# Xylem sap proteome of susceptible tomato infected with Fusarium oxysporum f. sp. lycopersici versus mock

Roots of susceptible tomato plants (cv. C32) were dipped in spores of the vascular wilt fungus Fusarium oxysporum f. sp. lycopersici (strain Fol007) or in water, and xylem sap was collected two weeks later, when wilt symptoms had appeared. The fungus grows in the xylem vessels and secretes small effector proteins, named Secreted in xylem (SIX), into the sap. The search included fungal as well as tomato proteins.

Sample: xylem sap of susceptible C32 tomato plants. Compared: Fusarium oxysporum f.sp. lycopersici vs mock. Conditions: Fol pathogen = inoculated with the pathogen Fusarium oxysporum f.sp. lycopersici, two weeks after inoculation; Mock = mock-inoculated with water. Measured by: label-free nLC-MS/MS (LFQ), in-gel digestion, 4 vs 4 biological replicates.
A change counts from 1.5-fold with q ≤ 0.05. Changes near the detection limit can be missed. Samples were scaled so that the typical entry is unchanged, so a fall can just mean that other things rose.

Of 302 proteins compared, 70 were higher and 21 lower in “Fol pathogen” than in “Mock”.

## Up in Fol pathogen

| Gene or accession | Name | Fold change | Replicates agreeing |
| --- | --- | --- | --- |
| PR1B1 | Pathogenesis-related leaf protein 6 | 210-fold | 4/4 |
| Q01412 | Glucan endo-1,3-beta-glucosidase A | 190-fold | 4/4 |
| P69B | P69B protein | 120-fold | 4/4 |
| CHI14 | Basic endochitinase | 63-fold | 4/4 |
| P32045 | Pathogenesis-related protein P2 | 55-fold | 4/4 |
| K4BBH7 | Uncharacterized protein | 41-fold | 4/4 |
| K4CNZ0 | Uncharacterized protein | 32-fold | 4/4 |
| K4B9M8 | Uncharacterized protein | 25-fold | 3/3 |
| K4C1C9 | Uncharacterized protein | 25-fold | 4/4 |
| K4B8T1 | Uncharacterized protein | 21-fold | 4/4 |
| K4BYG6 | Glyceraldehyde-3-phosphate dehydrogenase | 19-fold | 4/4 |
| PR-5x | Osmotin-like protein PR-5x | 19-fold | 4/4 |
| K4CEP2 | Uncharacterized protein | 16-fold | 4/4 |
| K4DHT1 | Dihydrolipoyl dehydrogenase | 14-fold | 4/4 |
| K4B215 | Uncharacterized protein | 13-fold | 3/3 |
| K4AXN9 | Uncharacterized protein | 12-fold | 4/4 |
| Rcr3 | Cysteine protease | 11-fold | 4/4 |
| K4D1H0 | Uncharacterized protein | 11-fold | 4/4 |
| K4DBC4 | Aconitate hydratase | 10-fold | 4/4 |
| K4DHM7 | Uncharacterized protein | 9.9-fold | 4/4 |
| K4BJT7 | Uncharacterized protein | 9.8-fold | 3/3 |
| CHI3 | Acidic 26 kDa endochitinase | 8.7-fold | 4/4 |
| K4C145 | Uncharacterized protein | 8.5-fold | 4/4 |
| K4BJT6 | Uncharacterized protein | 6.4-fold | 4/4 |
| K4CGA2 | Uncharacterized protein | 6-fold | 4/4 |
| K4CAY2 | Uncharacterized protein | 5.5-fold | 4/4 |
| K4D2M7 | Uncharacterized protein | 5.4-fold | 4/4 |
| K4CPW5 | Endoglucanase | 4.6-fold | 4/4 |
| K4BKK1 | Uncharacterized protein | 4.3-fold | 4/4 |
| K4D601 | Uncharacterized protein | 4-fold | 4/4 |
| K4AXP6 | Uncharacterized protein | 3.5-fold | 4/4 |
| sbt3 | Subtilisin-like protease SBT3 | 3.5-fold | 4/4 |
| K4BN40 | Uncharacterized protein | 3.2-fold | 2/2 |
| K4CN23 | Uncharacterized protein | 2.7-fold | 4/4 |

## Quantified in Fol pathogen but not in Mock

| Gene or accession | Description | Matched species | Replicates detected |
| --- | --- | --- | --- |
| FOXG_14258 | Putative oxidoreductase | Fusarium oxysporum | 4/4 |
| FOXG_16418 | Secreted in xylem 1 | Fusarium oxysporum | 4/4 |
| KATG | Catalase-peroxidase | Fusarium oxysporum | 4/4 |
| FOXG_16398 | Secreted in xylem 3Secreted in xylem 3 protein | Fusarium oxysporum | 4/4 |
| FOXG_14246 | Secreted in xylem 6 | Fusarium oxysporum | 4/4 |
| FOZG_16463 | Uncharacterized protein | Fusarium oxysporum | 4/4 |
| FOXG_16416 | Secreted in xylem 2 | Fusarium oxysporum | 4/4 |
| FOZG_11101 | Protein ecm33 | Fusarium oxysporum | 4/4 |
| FOZG_04864 | Rhodanese domain-containing protein | Fusarium oxysporum | 4/4 |
| FOXG_15833 | Peptidase A1 domain-containing protein | Fusarium oxysporum | 4/4 |
| FOXG_10940 | Uncharacterized protein | Fusarium oxysporum | 4/4 |
| FOZG_06938 | Uncharacterized protein | Fusarium oxysporum | 4/4 |
| FOZG_13120 | Pectinesterase | Fusarium oxysporum | 4/4 |
| FOXG_02588 | Peptidase A1 domain-containing protein | Fusarium oxysporum | 4/4 |
| FOXG_10748 | Chitinase | Fusarium oxysporum | 4/4 |
| FOZG_04283 | Carboxypeptidase | Fusarium oxysporum | 4/4 |
| FOXG_09774 | Glucose-methanol-choline oxidoreductase N-terminal domain-containing protein | Fusarium oxysporum | 4/4 |
| FOZG_02715 | 1,3-beta-glucanosyltransferase | Fusarium oxysporum | 4/4 |
| K4CWC5 | PR10 protein | Solanum lycopersicum | 4/4 |
| FOXG_05750 | Uncharacterized protein | Fusarium oxysporum | 4/4 |
| K4BJT0 | Uncharacterized protein | Solanum lycopersicum | 4/4 |
| FOZG_02414 | Carboxypeptidase | Fusarium oxysporum | 4/4 |
| FOZG_11861 | Uncharacterized protein | Fusarium oxysporum | 4/4 |
| FOZG_04840 | Beta-glucosidase | Fusarium oxysporum | 4/4 |
| FOZG_09216 | Uncharacterized protein | Fusarium oxysporum | 4/4 |
| FOXG_10959 | Uncharacterized protein | Fusarium oxysporum | 4/4 |
| FOXG_03211 | Beta-fructofuranosidase | Fusarium oxysporum | 4/4 |
| FOZG_13775 | Sialidase-1 | Fusarium oxysporum | 4/4 |
| FOXG_11769 | alpha-1,2-Mannosidase | Fusarium oxysporum | 4/4 |
| FOZG_15729 | Uncharacterized protein | Fusarium oxysporum | 4/4 |
| K4CMA9 | Uncharacterized protein | Solanum lycopersicum | 4/4 |
| FOZG_08353 | Uncharacterized protein | Fusarium oxysporum | 4/4 |
| FOZG_04714 | AB hydrolase-1 domain-containing protein | Fusarium oxysporum | 4/4 |
| FOZG_16153 | Uncharacterized protein | Fusarium oxysporum | 4/4 |
| FOXG_14004 | Polygalacturonase | Fusarium oxysporum | 4/4 |
| K4CWC6 | Uncharacterized protein | Solanum lycopersicum | 4/4 |

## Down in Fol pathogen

| Gene or accession | Name | Fold change | Replicates agreeing |
| --- | --- | --- | --- |
| K4B143 | Uncharacterized protein | 25-fold | 4/4 |
| K4CXC8 | Uncharacterized protein | 6.5-fold | 4/4 |
| K4ASJ6 | Peroxidase | 6.2-fold | 4/4 |
| K4BDL3 | Peroxidase | 5.8-fold | 4/4 |
| K4AXG2 | Uncharacterized protein | 5.8-fold | 4/4 |
| K4CMF9 | Uncharacterized protein | 5.4-fold | 4/4 |
| K4BCJ4 | Peroxidase | 5.3-fold | 4/4 |
| K4ASJ7 | Peroxidase | 5.3-fold | 3/3 |
| K4CFF0 | Peroxidase | 4.5-fold | 4/4 |
| K4D401 | Uncharacterized protein | 4.3-fold | 3/3 |
| TBG5 | Beta-galactosidase | 4.2-fold | 4/4 |
| K4CZD6 | Uncharacterized protein | 4.2-fold | 4/4 |
| K4BQ22 | Uncharacterized protein | 3.9-fold | 3/3 |
| K4CBF7 | Xyloglucan endotransglucosylase/hydrolase | 3.7-fold | 4/4 |
| K4B0Q2 | Uncharacterized protein | 3.5-fold | 4/4 |
| K4C1C0 | Peroxidase | 3.5-fold | 4/4 |
| K4CHZ2 | Uncharacterized protein | 3.5-fold | 4/4 |
| K4BUP8 | Uncharacterized protein | 3.1-fold | 4/4 |
| K4AZ93 | Uncharacterized protein | 2.6-fold | 4/4 |
| TAP1 | Suberization-associated anionic peroxidase 1 | 2.5-fold | 4/4 |

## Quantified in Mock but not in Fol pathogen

| Gene or accession | Name | Replicates detected |
| --- | --- | --- |
| K4CEY0 | Peroxidase | 4/4 |

Classic pathogenesis-related proteins rise most, including a PR-1-type protein, beta-1,3-glucanase A, P69B subtilase, basic and acidic chitinases and pathogenesis-related protein P2, while many Fol proteins, among them the effectors SIX1, SIX2, SIX3 and SIX6, are detected only in infected sap. Cytosolic enzymes such as glyceraldehyde-3-phosphate dehydrogenase, aconitase and dihydrolipoyl dehydrogenase also increase, plausibly leaking from damaged cells in wilting plants. Several class III peroxidases decrease.